Methyl-accepting chemotaxis protein (pilJ) in Cupriavidus necator

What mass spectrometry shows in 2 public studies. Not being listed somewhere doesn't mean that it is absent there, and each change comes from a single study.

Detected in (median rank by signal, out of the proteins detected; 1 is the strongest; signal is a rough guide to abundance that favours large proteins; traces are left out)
• cultured cells	rank 1100 of 4100 (1 study)

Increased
• 5% CO2 vs 0.05% CO2, in Cupriavidus necator H16 strain 2071 autotrophic cultures: 18-fold (n=3)

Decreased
• dilution rate 0.25 per h vs 0.05 per h, both formate-limited, in Cupriavidus necator H16 cells from substrate-limited chemostats: 3.3-fold (n=4)